== LOC100799378 – Major facilitator superfamily domain-containing protein 5 in Glycine max ==

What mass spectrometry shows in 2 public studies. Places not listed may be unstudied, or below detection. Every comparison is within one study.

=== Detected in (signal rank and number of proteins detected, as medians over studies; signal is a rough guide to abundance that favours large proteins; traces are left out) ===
• radicle	no. 1400 of 3100 (1 study)
• root	no. 2600 of 5500 (1 study)

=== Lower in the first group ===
• 50 mM CaCl2 vs water [radicles of germinating soybean seeds]: 2.9x (n=3)